## Amino acid changes in human HT1080 cells after 2 h of the GPX4 inhibitor ML162 (HILIC LC-MS)

ML162 covalently inhibits glutathione peroxidase 4 (GPX4), which protects membranes from lipid peroxidation; blocking it triggers ferroptosis. HT1080 fibrosarcoma cells received 10 µM ML162 or DMSO for 2 hours. Amino acids, glucose and glutathione were measured by HILIC LC-MS in negative mode.

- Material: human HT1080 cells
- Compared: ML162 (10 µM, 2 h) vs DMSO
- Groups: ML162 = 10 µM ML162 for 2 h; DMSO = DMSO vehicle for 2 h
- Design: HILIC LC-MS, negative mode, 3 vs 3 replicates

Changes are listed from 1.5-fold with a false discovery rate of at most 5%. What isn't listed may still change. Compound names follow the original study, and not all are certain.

Of 20 compounds compared, none was higher and 3 lower in “ML162” than in “DMSO”.

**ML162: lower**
Threonine: 1.8×, 3/3 agree; Serine: 1.6×, 3/3 agree; Glutamic acid: 1.6×, 3/3 agree.

Threonine, serine and glutamate decrease, each by less than twofold.